# Effect of cholesterol-depleted serum on LPS plus IL-4 activated mouse splenic B cells

Mouse splenic B cells were stimulated for 24 hours with lipopolysaccharide and interleukin-4 in medium made either with normal fetal bovine serum or with lipoprotein-depleted serum, which supplies almost no cholesterol. Cells deprived of external sterol activate the SREBP transcription factors, which switch on genes for cholesterol synthesis and uptake.

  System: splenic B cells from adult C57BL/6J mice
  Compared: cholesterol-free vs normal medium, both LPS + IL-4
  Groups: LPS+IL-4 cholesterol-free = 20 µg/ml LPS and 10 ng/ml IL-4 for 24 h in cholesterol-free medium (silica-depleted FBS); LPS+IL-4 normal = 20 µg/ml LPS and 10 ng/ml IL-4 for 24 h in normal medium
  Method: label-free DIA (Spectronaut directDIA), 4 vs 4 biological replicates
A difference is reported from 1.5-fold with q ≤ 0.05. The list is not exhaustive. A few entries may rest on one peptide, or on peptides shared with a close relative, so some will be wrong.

Of 6807 proteins tested, 15 were higher and 12 lower in “LPS+IL-4 cholesterol-free” than in “LPS+IL-4 normal”.

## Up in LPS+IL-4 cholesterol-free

| gene | name | factor | consistent replicates |
| --- | --- | --- | --- |
| Scd2 | Stearoyl-CoA desaturase 2 | 4.5x | 4/4 |
| Ldlr | Low-density lipoprotein receptor | 2.9x | 4/4 |
| Fdft1 | Squalene synthase | 2.6x | 4/4 |
| Hmgcr | 3-hydroxy-3-methylglutaryl-coenzyme A reductase | 2.4x | 4/4 |
| Sqle | Squalene monooxygenase | 2.3x | 4/4 |
| Msmo1 | Methylsterol monooxygenase 1 | 2.1x | 4/4 |
| Lss | Lanosterol synthase | 2.1x | 4/4 |
| Rbm15b | Putative RNA-binding protein 15B | 2x | 4/4 |
| Dhcr24 | Delta(24)-sterol reductase | 2x | 4/4 |
| Cyp51a1 | Lanosterol 14-alpha demethylase | 1.9x | 4/4 |
| Stard4 | StAR-related lipid transfer protein 4 | 1.8x | 4/4 |
| Mvd | Diphosphomevalonate decarboxylase | 1.7x | 4/4 |
| Nsdhl | Sterol-4-alpha-carboxylate 3-dehydrogenase, decarboxylating | 1.6x | 4/4 |
| Fdps | Farnesyl pyrophosphate synthase | 1.6x | 4/4 |
| Pmvk | Phosphomevalonate kinase | 1.5x | 4/4 |

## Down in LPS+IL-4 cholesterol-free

| gene name | name | factor | consistent replicates |
| --- | --- | --- | --- |
| Abl1 | Tyrosine-protein kinase ABL1 | 18x | 4/4 |
| Gins2 | DNA replication complex GINS protein PSF2 | 12x | 2/2 |
| Gid8 | Glucose-induced degradation protein 8 homolog | 3.3x | 4/4 |
| Gna15 | Guanine nucleotide-binding protein subunit alpha-15 | 2.5x | 4/4 |
| Siglec10 | Sialic acid-binding Ig-like lectin 10 | 1.9x | 3/3 |
| Lgals8 | Galectin-8 | 1.8x | 4/4 |
| Calm1/Calm2/Calm3 | Calmodulin-1 | 1.7x | 4/4 |
| Mif | Macrophage migration inhibitory factor | 1.7x | 4/4 |
| Banf1 | Barrier-to-autointegration factor | 1.7x | 4/4 |
| Ftl1 | Ferritin light chain 1 | 1.6x | 4/4 |
| Mif4gd | MIF4G domain-containing protein | 1.6x | 4/4 |
| Sorl1 | Sortilin-related receptor | 1.6x | 4/4 |

Nearly all the proteins that rise belong to the mevalonate and cholesterol biosynthesis pathway (HMGCR, FDFT1, SQLE, LSS, CYP51A1, MSMO1, NSDHL, DHCR24), together with the LDL receptor and the sterol transporter STARD4. Stearoyl-CoA desaturase 2, a lipogenic SREBP target, shows the largest increase. Few proteins pass the test, and the rises mostly form this single homeostatic program.